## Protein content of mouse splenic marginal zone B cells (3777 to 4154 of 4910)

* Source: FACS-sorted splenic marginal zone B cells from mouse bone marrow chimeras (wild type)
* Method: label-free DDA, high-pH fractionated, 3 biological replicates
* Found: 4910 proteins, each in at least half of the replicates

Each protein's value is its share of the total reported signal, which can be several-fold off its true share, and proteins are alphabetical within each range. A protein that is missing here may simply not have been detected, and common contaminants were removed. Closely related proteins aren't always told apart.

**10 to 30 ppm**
Abcb1a/Abcb1b [P21447]; Abt1 [Q9QYL7]; Acot8 [P58137]; Adam17 [Q9Z0F8]; Adck1 [Q9D0L4]; Adss1 [P28650]; Agpat4 [Q8K4X7]; Alb [P07724]; Aldh3b1 [Q80VQ0]; Aldh6a1 [Q9EQ20]; Aldoc [P05063]; Alg2 [Q9DBE8]; Alg3 [Q8K2A8]; Alox5ap [P30355]; Amacr [O09174]; Anapc4 [Q91W96]; Ano6 [Q6P9J9]; Arid2 [E9Q7E2].
Arid4b [A2CG63]; Arih2 [Q9Z1K6]; Arl2bp [Q9D385]; Arl6ip4 [Q9JM93]; Atg16l1 [Q8C0J2]; Atp5pf [P97450]; Atp6v0a2 [P15920]; Atpaf1 [Q811I0]; Avl9 [Q80U56]; Banp [Q8VBU8]; Bcar3 [Q9QZK2]; Bend5 [Q8C6D4]; Bicd2 [Q921C5]; Birc2 [Q62210]; Brpf1 [B2RRD7]; Bud13 [Q8R149]; Ca2 [P00920]; Cactin [Q9CS00].
Camkmt [Q3U2J5]; Card19 [Q9D1I2]; Casc3 [Q8K3W3]; Cbx4 [O55187]; Ccdc137 [Q8R0K4]; Ccs [Q9WU84]; Cdk19 [Q8BWD8]; Cdk4 [P30285]; Cdt1 [Q8R4E9]; Ceacam2 [Q925P2]; Celf1 [P28659]; Cenpc [P49452]; Cenpv [Q9CXS4]; Cep135 [Q6P5D4]; Cep43 [Q66JX5]; Chd1 [P40201]; Chek2 [Q9Z265]; Churc1 [Q6DG52].
Ciao1 [Q99KN2]; Clasrp [Q8CFC7]; Clec2d [Q91V08]; Cmah [Q61419]; Cntrob [Q8CB62]; Cog4 [Q8R1U1]; Cog5 [Q8C0L8]; Coil [Q5SU73]; Col6a1 [Q04857]; Coq4 [Q8BGB8]; Coro2a [Q8C0P5]; Crat [P47934]; Crot [Q9DC50]; Cryzl2 [Q3UNZ8]; Csnk1d/Csnk1e [Q9DC28]; Csnk1g3/Csnk1g2 [Q8C4X2]; Ctsd [P18242]; Ctu1 [Q99J10].
Cyb5r4 [Q3TDX8]; Cyp20a1 [Q8BKE6]; Cyth4 [Q80YW0]; Dapp1 [Q9QXT1]; Dcaf5 [Q80T85]; Dcakd [Q8BHC4]; Dck [P43346]; Ddx20 [Q9JJY4]; Dennd1b [Q3U1T9]; Des [P31001]; Dhodh [O35435]; Dhx35 [A2ACQ1]; Dnajc10 [Q9DC23]; Dph7 [Q9CYU6]; Dpp8 [Q80YA7]; Dxo [O70348]; Eaf1 [Q9D4C5]; Ecsit [Q9QZH6].
Efr3a [Q8BG67]; Ei24 [Q61070]; Eif1ad [Q3THJ3]; Eif2ak2 [Q03963]; Elp4 [Q9ER73]; Erbin [Q80TH2]; Erlin1 [Q91X78]; Ero1b [Q8R2E9]; Esco1 [Q69Z69]; Esf1 [Q3V1V3]; Exoc4 [O35382]; Ezh1 [P70351]; Fbxl8 [Q8CIG9]; Fbxo38 [Q8BMI0]; Fbxo4 [Q8CHQ0]; Fbxo6 [Q9QZN4]; Fdx1 [P46656]; Fhl3 [Q9R059].
Flywch1 [Q8CI03]; Foxred1 [Q3TQB2]; Fuca1 [Q99LJ1]; Galm [Q8K157]; Gapvd1 [Q6PAR5]; Gba2 [Q69ZF3]; Gemin5 [Q8BX17]; Ghdc [Q99J23]; Gigyf2 [Q6Y7W8]; Gle1 [Q8R322]; Glmn [Q8BZM1]; Glyctk [Q8QZY2]; Gnl1 [P36916]; Gnl3l [Q6PGG6]; Gopc [Q8BH60]; Gpatch1 [Q9DBM1]; Gpatch8 [A2A6A1]; Grsf1 [Q8C5Q4].
Gtf2h2 [Q9JIB4]; Gtf3c2 [Q8BL74]; Haus5 [Q9D786]; Hdac10 [Q6P3E7]; Hdac7 [Q8C2B3]; Heatr3 [Q8BQM4]; Heatr5b [Q8C547]; Hgsnat [Q3UDW8]; Hspbap1 [Q8BK58]; Icam2 [P35330]; Ifit1 [Q64282]; Ift22 [Q9DAI2]; Impdh1 [P50096]; Inpp4a [Q9EPW0]; Ipo13 [Q8K0C1]; Isg20 [Q9JL16]; Kat5 [Q8CHK4]; Khdc4 [Q3TCX3].
Kifbp [Q6ZPU9]; Kmt2d [Q6PDK2]; Kti12 [Q9D1R2]; L2hgdh [Q91YP0]; Larp4 [Q8BWW4]; Lars2 [Q8VDC0]; Lgals3 [P16110]; Lgals8 [Q9JL15]; Lmf2 [Q8C3X8]; Lrch3 [Q8BVU0]; Lrpap1 [P55302]; Lrrc57 [Q9D1G5]; LRWD1 [Q8BUI3]; Ly75 [Q60767]; Lztfl1 [Q9JHQ5]; Maea [Q4VC33]; Man2b1 [O09159]; Mapre2 [Q8R001].
Marchf5 [Q3KNM2]; Mast4 [Q811L6]; Mau2 [Q9D2X5]; Mbd3 [Q9Z2D8]; Mcm3ap [Q9WUU9]; Mcrs1 [Q99L90]; Mdn1 [A2ANY6]; Meaf6 [Q2VPQ9]; Med17 [Q8VCD5]; Mfsd10 [Q9D2V8]; Mindy1 [Q76LS9]; Mrpl20 [Q9CQL4]; Mrpl22 [Q8BU88]; Mrtfb [P59759]; Msl1 [Q6PDM1]; Msto1 [Q2YDW2]; Mtmr1 [Q9Z2C4]; Mvd [Q99JF5].
Mycbp [Q9EQS3]; Mycbp2 [Q7TPH6]; Naa20 [P61600]; Nab1 [Q61122]; Nacc1 [Q7TSZ8]; Nbn [Q9R207]; Ncoa1 [P70365]; Ncoa6 [Q9JL19]; Ndc1 [Q8VCB1]; Nlrc4 [Q3UP24]; Nlrx1 [Q3TL44]; Nmd3 [Q99L48]; Nob1 [Q8BW10]; Nom1 [Q3UFM5]; Nrde2 [Q80XC6]; Nsmaf [O35242]; Nsmce1 [Q9D720]; Ntan1 [Q64311].
Nudt15 [Q8BG93]; Nudt18 [Q3U2V3]; Oas3 [Q8VI93]; Orc4 [O88708]; Osbpl11 [Q8CI95]; Osbpl5 [Q9ER64]; Otud4 [B2RRE7]; Otud7b [B2RUR8]; Ovca2 [Q9D7E3]; Oxr1 [Q4KMM3]; Ig heavy chain V-III region J606 (P01801); Pals2 [Q9JLB0]; Pam16 [Q9CQV1]; Pank2 [Q7M753]; Parg [O88622]; Parp10 [Q8CIE4]; Pcf11 [G3X9Z4]; Pcyt1a/Pcyt1b [P49586].
Pdpr [Q7TSQ8]; Pdrg1 [P59048]; Pdzd8 [B9EJ80]; Pfkfb4 [Q6DTY7]; Phf14 [Q9D4H9]; Pi4kb [Q8BKC8]; Pias4 [Q9JM05]; Pik3c2b [E9QAN8]; Pinx1 [Q9CZX5]; Pitpnm1 [O35954]; Plcb2 [A3KGF7]; Plcg1 [Q62077]; Pnpla7 [A2AJ88]; Pola2 [P33611]; Poll [Q9QXE2]; Polr1b [P70700]; Polr1d [P97304]; Polr1h [Q791N7].
Polr2m [Q6P6I6]; Polr3a [B2RXC6]; Polr3f [Q921X6]; Pphln1 [Q8K2H1]; Ppip5k2 [Q6ZQB6]; Ppm1m [Q8BU27]; Ppp2r5c [Q60996]; Ppp2r5e [Q61151]; Ppp3cc [P48455]; Ppp4r3b [Q922R5]; Prdm2 [A2A7B5]; Prmt9 [Q3U3W5]; Prune1 [Q8BIW1]; Psmg3 [Q9CZH3]; Pstpip1 [P97814]; Ptgr1 [Q91YR9]; Ptpn12 [P35831]; Pusl1 [A2ADA5].
Pwwp3a [Q6DID5]; UPF0461 protein C5orf24 homolog (Q80X32); Uncharacterized protein KIAA1143 homolog (Q8K039); Qtrt2 [B8ZXI1]; Rab27a [Q9ERI2]; Rab32 [Q9CZE3]; Ranbp9 [P69566]; Rapgef6 [Q5NCJ0]; Rasa2 [P58069]; Rb1 [P13405]; Rbl2 [Q64700]; Rbm38/Rbm24 [Q62176]; Rchy1 [Q9CR50]; Recql [Q9Z129]; Relb [Q04863]; Renbp [P82343]; Rfxap [Q8VCG9]; Rgs14 [P97492].
Rgs3 [Q9DC04]; Rhbdf2 [Q80WQ6]; Rmnd1 [Q8CI78]; Rptor [Q8K4Q0]; Rubcnl [Q3TD16]; Rwdd4 [Q9CPR1]; Samsn1 [P57725]; Sap30l [Q5SQF8]; Satb1 [Q60611]; Scarb2 [O35114]; Scfd2 [Q8BTY8]; Scrn3 [Q3TMH2]; Setd3 [Q91WC0]; Setdb1 [O88974]; Setdb2 [Q8C267]; Sgf29 [Q9DA08]; Sh2d3c [Q9QZS8]; Shprh [Q7TPQ3].
Sirt1 [Q923E4]; Sirt5 [Q8K2C6]; Slc12a6 [Q924N4]; Slc25a24 [Q8BMD8]; Slc25a53 [E9PZF7]; Slc27a4 [Q91VE0]; Slc29a3 [Q99P65]; Slc66a3 [Q8C6U2]; Smg1 [Q8BKX6]; Smg8 [Q8VE18]; Sord [Q64442]; Sorl1 [O88307]; Spast [Q9QYY8]; Spen [Q62504]; Sqstm1 [Q64337]; Srek1 [Q8BZX4]; Ssh2 [Q5SW75]; Stambp [Q9CQ26].
Stk11ip [Q3TAA7]; Stxbp3 [Q60770]; Surf1 [P09925]; Tab1 [Q8CF89]; Tada3 [Q8R0L9]; Taf12 [Q8VE65]; Taf5l [Q91WQ5]; Taf6l [Q8R2K4]; Taf7 [Q9R1C0]; Tbc1d17 [Q8BYH7]; Tbc1d22a [Q8R5A6]; Tbc1d9b [Q5SVR0]; Tbl1x [Q9QXE7]; Tbp/Tbpl2 [P29037]; Tcf25 [Q8R3L2]; Tcf3 [P15806]; Tespa1 [Q3U132]; Tfrc [Q62351].
Tgfbi [P82198]; Thumpd2 [Q9CZB3]; Tia1 [P52912]; Tigar [Q8BZA9]; Tinf2 [Q9QXG9]; Tkfc [Q8VC30]; Tmem126a [Q9D8Y1]; Tmem168 [Q91VX9]; Tmem209 [Q8BRG8]; Tmem87a [Q8BXN9]; Tmub1 [Q9JMG3]; Tnip1 [Q9WUU8]; Trabd [Q99JY4]; Trappc1 [Q5NCF2]; Trnau1ap [Q80VC6]; Tsen2 [Q6P7W5]; Tsen34 [Q8BMZ5]; Tspan13 [Q9D8C2].
Tspan31 [Q9CQ88]; Ttc5 [Q99LG4]; Ttc9c [Q810A3]; Tubgcp4 [Q9D4F8]; Tut7 [Q5BLK4]; Txndc9 [Q9CQ79]; Ube2o [Q6ZPJ3]; Ube3c [Q80U95]; Ubr7 [Q8BU04]; Uhrf2 [Q7TMI3]; Unk [Q8BL48]; Uqcc1 [Q9CWU6]; Usb1 [Q91W78]; Usp25 [P57080]; Usp47 [Q8BY87]; Vav2 [Q60992]; Vezf1 [Q5SXC4]; Vps13a [Q5H8C4].
Vps13c [Q8BX70]; Vps53 [Q8CCB4]; Wbp4 [Q61048]; Wdfy2 [Q8BUB4]; Wdr4 [Q9EP82]; Wdr83 [Q9DAJ4]; Wwp1 [Q8BZZ3]; Ybx3 [Q9JKB3]; Zbtb11 [G5E8B9]; Zfand6 [Q9DCH6]; Zfp91 [Q62511]; Zfx [P17012]; Zmiz2 [Q8CIE2]; Zmym3 [Q9JLM4]; Zmym4 [A2A791]; Znf318 [Q99PP2]; Znfx1 [Q8R151]; Zzef1 [Q5SSH7].